Proteins released into buffer by detached human MDA-MB-231 breast cancer cells under caspase inhibition [1-205 of 2056]

Human MDA-MB-231 triple-negative breast cancer cells were detached without enzymes and incubated for an hour in buffer, and the proteins released into the supernatant (the 'sheddome') were separated by gel and identified. This control received the pan-caspase inhibitor zVAD-FMK and the cysteine cathepsin inhibitor E-64 but no added caspase. It is the baseline against which cleavage of cell-surface proteins by recombinant executioner caspases-3 and -7 was judged.

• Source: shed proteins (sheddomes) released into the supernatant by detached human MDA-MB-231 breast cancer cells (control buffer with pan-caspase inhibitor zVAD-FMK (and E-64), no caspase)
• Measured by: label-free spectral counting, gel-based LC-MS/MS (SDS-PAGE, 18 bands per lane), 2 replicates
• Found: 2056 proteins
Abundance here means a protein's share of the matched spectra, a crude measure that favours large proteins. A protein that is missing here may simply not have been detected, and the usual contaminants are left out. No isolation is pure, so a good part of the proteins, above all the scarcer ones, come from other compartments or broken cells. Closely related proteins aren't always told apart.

| Gene | Description | Share (ppm) | Usual location |
| --- | --- | --- | --- |
| FLNB | Filamin-B | 17000 | cytoplasm and cell cortex |
| DYNC1H1 | Cytoplasmic dynein 1 heavy chain 1 | 16000 | cytoplasm and cytoskeleton |
| AHNAK | Neuroblast differentiation-associated protein AHNAK | 13000 | nucleus |
| FLNA | Filamin-A | 13000 | cytoplasm and cell cortex |
| FASN | Fatty acid synthase | 13000 | cytoplasm and melanosome |
| PKM | Pyruvate kinase PKM | 11000 | cytoplasm and nucleus |
| MYH9 | Myosin-9 | 10000 | cytoplasm and cytoskeleton |
| ENO1 | Alpha-enolase | 9900 | cytoplasm and cell membrane |
| EEF1A1 | Elongation factor 1-alpha 1 | 9400 | cytoplasm and nucleus |
| TLN1 | Talin-1 | 8900 | cell projection and ruffle membrane |
| ACTN4 | Alpha-actinin-4 | 8500 | nucleus and cytoplasm |
| SPTAN1 | Spectrin alpha chain, non-erythrocytic 1 | 8300 | cytoplasm and cytoskeleton |
| HSP90AB1 | Heat shock protein HSP 90-beta | 8000 | cytoplasm and melanosome |
| TUBA1B | Tubulin alpha-1B chain | 7800 | cytoplasm and cytoskeleton |
| SPTBN1 | Spectrin beta chain, non-erythrocytic 1 | 7700 | cytoplasm and cytoskeleton |
| IQGAP1 | Ras GTPase-activating-like protein IQGAP1 | 7100 | cell membrane and nucleus |
| CLTC | Clathrin heavy chain 1 | 6800 | cytoplasmic vesicle membrane and membrane |
| TUBB4B | Tubulin beta-4B chain | 6200 | cytoplasm and cytoskeleton |
| GAPDH | Glyceraldehyde-3-phosphate dehydrogenase | 6100 | cytoplasm and cytosol |
| ACTG1 | Actin, cytoplasmic 2 | 5400 | cytoplasm and cytoskeleton |
| MSN | Moesin | 5200 | cell membrane and cytoplasm |
| HSPA8 | Heat shock cognate 71 kDa protein | 4600 | cytoplasm and melanosome |
| ANXA1 | Annexin A1 | 4500 | nucleus and cytoplasm |
| EEF2 | Elongation factor 2 | 4200 | cytoplasm and nucleus |
| EPRS1 | Bifunctional glutamate/proline--tRNA ligase | 4100 | cytoplasm and cytosol |
| ANXA5 | Annexin A5 | 4000 |  |
| VCP | Transitional endoplasmic reticulum ATPase | 3900 | cytoplasm and cytosol |
| PGK1 | Phosphoglycerate kinase 1 | 3900 | cytoplasm and cytosol |
| CSE1L | Exportin-2 | 3700 | cytoplasm and nucleus |
| ACTN1 | Alpha-actinin-1 | 3700 | cytoplasm and cytoskeleton |
| LDHA | L-lactate dehydrogenase A chain | 3600 | cytoplasm |
| PRKDC | DNA-dependent protein kinase catalytic subunit | 3500 | nucleus and nucleolus |
| EIF3A | Eukaryotic translation initiation factor 3 subunit A | 3500 | cytoplasm |
| HUWE1 | E3 ubiquitin-protein ligase HUWE1 | 3500 | cytoplasm and nucleus |
| COPA | Coatomer subunit alpha | 3500 | cytoplasm and Golgi |
| HSP90AA1 | Heat shock protein HSP 90-alpha | 3500 | nucleus and cytoplasm |
| MACF1 | Microtubule-actin cross-linking factor 1, isoforms 1/2/3/4/5 | 3400 | cytoplasm and cytoskeleton |
| VCL | Vinculin | 3400 | cell membrane and cell junction |
| UBR4 | E3 ubiquitin-protein ligase UBR4 | 3300 | cytoplasm and cytoskeleton |
| VIM | Vimentin | 3200 | cytoplasm and cytoskeleton |
| KPNB1 | Importin subunit beta-1 | 3200 | cytoplasm and nucleus |
| ACLY | ATP-citrate synthase | 3200 | cytoplasm and cytosol |
| ECPAS | Proteasome adapter and scaffold protein ECM29 | 3100 | endoplasmic reticulum and endosome |
| IARS1 | Isoleucine--tRNA ligase, cytoplasmic | 3100 | cytoplasm and cytosol |
| GCN1 | Stalled ribosome sensor GCN1 | 3100 | cytoplasm |
| TKT | Transketolase | 3100 |  |
| ANXA2/ANXA2P2 | Annexin A2 | 3000 | secreted and extracellular space |
| DST | Dystonin | 3000 | cytoplasm and cytoskeleton |
| VARS1 | Valine--tRNA ligase | 3000 |  |
| IPO7 | Importin-7 | 3000 | cytoplasm and nucleus |
| IPO5 | Importin-5 | 3000 | cytoplasm and nucleus |
| CAD | Multifunctional protein CAD | 2900 | cytoplasm and nucleus |
| WDR1 | WD repeat-containing protein 1 | 2800 | cytoplasm and cytoskeleton |
| ALDOA | Fructose-bisphosphate aldolase A | 2800 | cytoplasm and myofibril |
| ANXA6 | Annexin A6 | 2700 | cytoplasm and melanosome |
| PLEC | Plectin | 2600 | cytoplasm and cytoskeleton |
| HNRNPU | Heterogeneous nuclear ribonucleoprotein U | 2600 | nucleus and chromosome |
| PFN1 | Profilin-1 | 2500 | cytoplasm and cytoskeleton |
| MAP1B | Microtubule-associated protein 1B | 2500 | cytoplasm and cytoskeleton |
| GDI2 | Rab GDP dissociation inhibitor beta | 2500 | cytoplasm and membrane |
| YWHAE | 14-3-3 protein epsilon | 2500 | nucleus and cytoplasm |
| PYGB | Glycogen phosphorylase, brain form | 2400 |  |
| GPI | Glucose-6-phosphate isomerase | 2400 | cytoplasm and secreted |
| COPB1 | Coatomer subunit beta | 2300 | cytoplasm and Golgi |
| PLS3 | Plastin-3 | 2300 | cytoplasm |
| CAPN2 | Calpain-2 catalytic subunit | 2300 | cytoplasm and cell membrane |
| TUBB | Tubulin beta chain | 2300 | cytoplasm and cytoskeleton |
| LARS1 | Leucine--tRNA ligase, cytoplasmic | 2300 | cytoplasm |
| EIF4A1 | Eukaryotic initiation factor 4A-I | 2300 | cytoplasm and perinuclear region |
| HNRNPK | Heterogeneous nuclear ribonucleoprotein K | 2200 | cytoplasm and nucleus |
| CAND1 | Cullin-associated NEDD8-dissociated protein 1 | 2200 | cytoplasm and nucleus |
| PSMD2 | 26S proteasome non-ATPase regulatory subunit 2 | 2200 |  |
| NCAPD2 | Condensin complex subunit 1 | 2200 | nucleus and cytoplasm |
| DCTN1 | Dynactin subunit 1 | 2200 | cytoplasm and cytoskeleton |
| EIF4G1 | Eukaryotic translation initiation factor 4 gamma 1 | 2200 | cytoplasm and nucleus |
| MAP4 | Microtubule-associated protein 4 | 2200 | cytoplasm and cytoskeleton |
| UBA1 | Ubiquitin-like modifier-activating enzyme 1 | 2200 | cytoplasm and mitochondrion |
| HSPA4 | Heat shock 70 kDa protein 4 | 2200 | cytoplasm |
| XPO1 | Exportin-1 | 2100 | cytoplasm and nucleus |
| PRDX6 | Peroxiredoxin-6 | 2100 | cytoplasm and lysosome |
| LDHB | L-lactate dehydrogenase B chain | 2100 | cytoplasm and mitochondrion |
| DPYSL2 | Dihydropyrimidinase-related protein 2 | 2100 | cytoplasm and cytosol |
| EEF1G | Elongation factor 1-gamma | 2100 |  |
| TARS1 | Threonine--tRNA ligase 1, cytoplasmic | 2100 | cytoplasm |
| CLIC1 | Chloride intracellular channel protein 1 | 2000 | nucleus and cytoplasm |
| PDCD6IP | Programmed cell death 6-interacting protein | 2000 | cytoplasm and cytosol |
| HSPA1A | Heat shock 70 kDa protein 1A/1B | 2000 |  |
| GARS1 | Glycine--tRNA ligase | 1900 | cytoplasm and cell projection |
| YWHAZ | 14-3-3 protein zeta/delta | 1900 | cytoplasm and melanosome |
| XRCC5 | X-ray repair cross-complementing protein 5 | 1900 | nucleus and nucleolus |
| PRDX1 | Peroxiredoxin-1 | 1900 | cytoplasm and melanosome |
| HSPH1 | Heat shock protein 105 kDa | 1900 | cytoplasm |
| DIAPH1 | Protein diaphanous homolog 1 | 1900 | cell membrane and cell projection |
| NPM1 | Nucleophosmin | 1800 | nucleus and nucleolus |
| COPG1 | Coatomer subunit gamma-1 | 1800 | cytoplasm and Golgi |
| NCL | Nucleolin | 1800 | nucleus and nucleolus |
| RAN | GTP-binding nuclear protein Ran | 1800 | nucleus and cytoplasm |
| AP2B1 | AP-2 complex subunit beta | 1800 | cell membrane and membrane |
| CSPG4 | Chondroitin sulfate proteoglycan 4 | 1800 | cell membrane and apical cell membrane |
| QARS1 | Glutamine--tRNA ligase | 1800 | cytoplasm and cytosol |
| XRCC6 | X-ray repair cross-complementing protein 6 | 1700 | nucleus and chromosome |
| GART | Trifunctional purine biosynthetic protein adenosine-3 | 1700 |  |
| TPI1 | Triosephosphate isomerase | 1700 | cytoplasm |
| SUPT16H | FACT complex subunit SPT16 | 1700 | nucleus and chromosome |
| PGAM1 | Phosphoglycerate mutase 1 | 1700 |  |
| CCT2 | T-complex protein 1 subunit beta | 1700 | cytoplasm |
| PFAS | Phosphoribosylformylglycinamidine synthase | 1700 | cytoplasm |
| CAP1 | Adenylyl cyclase-associated protein 1 | 1700 | cell membrane |
| PPIA | Peptidyl-prolyl cis-trans isomerase A | 1600 | cytoplasm and secreted |
| CCT6A | T-complex protein 1 subunit zeta | 1600 | cytoplasm |
| EIF5B | Eukaryotic translation initiation factor 5B | 1600 | cytoplasm |
| DDB1 | DNA damage-binding protein 1 | 1600 | cytoplasm and nucleus |
| HNRNPA2B1 | Heterogeneous nuclear ribonucleoproteins A2/B1 | 1600 | nucleus and nucleoplasm |
| HK1 | Hexokinase-1 | 1600 | mitochondrion and cytoplasm |
| PSMD1 | 26S proteasome non-ATPase regulatory subunit 1 | 1600 |  |
| PFKP | ATP-dependent 6-phosphofructokinase, platelet type | 1500 | cytoplasm |
| AARS1 | Alanine--tRNA ligase, cytoplasmic | 1500 | cytoplasm and nucleus |
| HNRNPA1/HNRNPA1L2 | Heterogeneous nuclear ribonucleoprotein A1 | 1500 | nucleus and cytoplasm |
| PPP2R1A | Serine/threonine-protein phosphatase 2A 65 kDa regulatory subunit A alpha isoform | 1500 | cytoplasm and nucleus |
| EHD1 | EH domain-containing protein 1 | 1400 | recycling endosome membrane and early endosome membrane |
| CFL1 | Cofilin-1 | 1400 | nucleus and cytoplasm |
| ATIC | Bifunctional purine biosynthesis protein ATIC | 1400 | cytoplasm and cytosol |
| NAMPT | Nicotinamide phosphoribosyltransferase | 1400 | nucleus and cytoplasm |
| SMC4 | Structural maintenance of chromosomes protein 4 | 1400 | nucleus and cytoplasm |
| KIF5B | Kinesin-1 heavy chain | 1400 | cytoplasm and cytoskeleton |
| PRMT1 | Protein arginine N-methyltransferase 1 | 1400 | nucleus and nucleoplasm |
| EZR | Ezrin | 1400 | apical cell membrane and cell projection |
| RARS1 | Arginine--tRNA ligase, cytoplasmic | 1400 | cytoplasm and cytosol |
| NPEPPS | Puromycin-sensitive aminopeptidase | 1400 | cytoplasm and cytosol |
| LTA4H | Leukotriene A-4 hydrolase | 1400 | cytoplasm |
| PEBP1 | Phosphatidylethanolamine-binding protein 1 | 1400 | cytoplasm |
| EIF3B | Eukaryotic translation initiation factor 3 subunit B | 1300 | cytoplasm and stress granule |
| PAICS | Bifunctional phosphoribosylaminoimidazole carboxylase/phosphoribosylaminoimidazole succinocarboxamide synthetase | 1300 |  |
| TFRC | Transferrin receptor protein 1 | 1300 | cell membrane and melanosome |
| KHSRP | Far upstream element-binding protein 2 | 1300 | nucleus and cytoplasm |
| EIF3C/EIF3CL | Eukaryotic translation initiation factor 3 subunit C | 1300 | cytoplasm |
| NRDC | Nardilysin | 1300 | mitochondrion and cell projection |
| EEA1 | Early endosome antigen 1 | 1300 | cytoplasm and early endosome membrane |
| DHX15 | ATP-dependent RNA helicase DHX15 | 1300 | nucleus and nucleolus |
| RPSA | Small ribosomal subunit protein uS2 | 1300 | cell membrane and cytoplasm |
| MARS1 | Methionine--tRNA ligase, cytoplasmic | 1300 | cytoplasm and cytosol |
| ACACA | Acetyl-CoA carboxylase 1 | 1200 | cytoplasm and cytosol |
| CCT4 | T-complex protein 1 subunit delta | 1200 | cytoplasm and melanosome |
| MTHFD1 | C-1-tetrahydrofolate synthase, cytoplasmic | 1200 | cytoplasm |
| COPB2 | Coatomer subunit beta' | 1200 | cytoplasm and cytosol |
| XPO5 | Exportin-5 | 1200 | nucleus and cytoplasm |
| HSPA5 | Endoplasmic reticulum chaperone BiP | 1200 | endoplasmic reticulum and melanosome |
| SND1 | Staphylococcal nuclease domain-containing protein 1 | 1200 | cytoplasm and nucleus |
| SSB | Lupus La protein | 1200 | nucleus |
| CCT5 | T-complex protein 1 subunit epsilon | 1200 | cytoplasm and cytoskeleton |
| ANXA3 | Annexin A3 | 1200 |  |
| PTBP1 | Polypyrimidine tract-binding protein 1 | 1200 | nucleus |
| SARS1 | Serine--tRNA ligase, cytoplasmic | 1100 | cytoplasm and nucleus |
| EEF1D | Elongation factor 1-delta | 1100 | nucleus |
| CACYBP | Calcyclin-binding protein | 1100 | nucleus and cytoplasm |
| TGM2 | Protein-glutamine gamma-glutamyltransferase 2 | 1100 | cytoplasm and cytosol |
| UBA6 | Ubiquitin-like modifier-activating enzyme 6 | 1100 |  |
| PABPC1 | Polyadenylate-binding protein 1 | 1100 | cytoplasm and stress granule |
| HSP90B1 | Endoplasmin | 1100 | endoplasmic reticulum and sarcoplasmic reticulum lumen |
| NAA15 | N-alpha-acetyltransferase 15, NatA auxiliary subunit | 1100 | cytoplasm and nucleus |
| HINT1 | Adenosine 5'-monophosphoramidase HINT1 | 1100 | cytoplasm and nucleus |
| SPAG9 | C-Jun-amino-terminal kinase-interacting protein 4 | 1100 | cytoplasm and perinuclear region |
| RPS27A/UBA52/UBB/… | Ubiquitin-ribosomal protein eS31 fusion protein | 1100 | cytoplasm and nucleus |
| PPP1CA | Serine/threonine-protein phosphatase PP1-alpha catalytic subunit | 1100 | cytoplasm and nucleus |
| AHCY | Adenosylhomocysteinase | 1100 | cytoplasm and melanosome |
| PSMA5 | Proteasome subunit alpha type-5 | 1100 | cytoplasm and nucleus |
| FLII | Protein flightless-1 homolog | 1100 | nucleus and cytoplasm |
| PRDX2 | Peroxiredoxin-2 | 1100 | cytoplasm |
| USP9X | Ubiquitin carboxyl-terminal hydrolase 9X | 1100 | cytoplasm and cytosol |
| CUL4B | Cullin-4B | 1100 | cytoplasm and nucleus |
| SNRNP200 | U5 small nuclear ribonucleoprotein 200 kDa helicase | 1100 | nucleus |
| TAGLN2 | Transgelin-2 | 1100 |  |
| VPS35 | Vacuolar protein sorting-associated protein 35 | 1000 | cytoplasm and membrane |
| DNM2 | Dynamin-2 | 1000 | cytoplasm and cytoskeleton |
| STIP1 | Stress-induced-phosphoprotein 1 | 1000 | cytoplasm and nucleus |
| DDX39B | Spliceosome RNA helicase DDX39B | 1000 | nucleus and cytoplasm |
| IMPDH2 | Inosine-5'-monophosphate dehydrogenase 2 | 1000 | cytoplasm and nucleus |
| MVP | Major vault protein | 1000 | cytoplasm and nucleus |
| PPA1 | Inorganic pyrophosphatase | 1000 | cytoplasm |
| SEPTIN9 | Septin-9 | 1000 | cytoplasm and cytoskeleton |
| PGD | 6-phosphogluconate dehydrogenase, decarboxylating | 1000 | cytoplasm |
| CCT8 | T-complex protein 1 subunit theta | 1000 | cytoplasm and cytoskeleton |
| MMS19 | MMS19 nucleotide excision repair protein homolog | 1000 | nucleus and cytoplasm |
| ACTR3 | Actin-related protein 3 | 1000 | cytoplasm and cytoskeleton |
| CLIC4 | Chloride intracellular channel protein 4 | 1000 | cytoplasm and cytoskeleton |
| NME2 | Nucleoside diphosphate kinase B | 1000 | cytoplasm and cell projection |
| TNPO1 | Transportin-1 | 1000 | cytoplasm and nucleus |
| UAP1 | UDP-N-acetylhexosamine pyrophosphorylase | 1000 | cytoplasm and cytosol |
| DPP3 | Dipeptidyl peptidase 3 | 990 | cytoplasm and cytosol |
| KTN1 | Kinectin | 990 | endoplasmic reticulum |
| CCT7 | T-complex protein 1 subunit eta | 990 | cytoplasm |
| GFPT1 | Glutamine--fructose-6-phosphate aminotransferase [isomerizing] 1 | 990 |  |
| RNH1 | Ribonuclease inhibitor | 980 | cytoplasm and nucleus |
| ARF1/ARF3 | ADP-ribosylation factor 1 | 980 | Golgi and synapse |
| HK2 | Hexokinase-2 | 970 | mitochondrion and cytoplasm |
| RPL4 | Large ribosomal subunit protein uL4 | 970 | cytoplasm |
| NIBAN2 | Protein Niban 2 | 960 | cytoplasm and cytosol |
| CARS1 | Cysteine--tRNA ligase, cytoplasmic | 950 | cytoplasm |
| DDX1 | ATP-dependent RNA helicase DDX1 | 950 | nucleus and cytoplasm |
| PCBP1 | Poly(rC)-binding protein 1 | 950 | nucleus and cytoplasm |
| IPO4 | Importin-4 | 950 | cytoplasm and nucleus |
| RNF213 | E3 ubiquitin-protein ligase RNF213 | 940 | cytoplasm and cytosol |
| PYGL | Glycogen phosphorylase, liver form | 940 | cytoplasm and cytosol |
| EIF3L | Eukaryotic translation initiation factor 3 subunit L | 940 | cytoplasm |
| EPB41L2 | Band 4.1-like protein 2 | 940 | cytoplasm and cytoskeleton |

The most frequently detected proteins are cytoskeletal and cytoplasmic: filamins, dynein heavy chain, AHNAK, myosin-9, talin, spectrins and glycolytic enzymes such as pyruvate kinase and enolase. So much of this supernatant is intracellular material released from damaged cells rather than ectodomains shed from the surface. Spectral counting also favours very large proteins, which helps place dynein heavy chain and AHNAK near the top.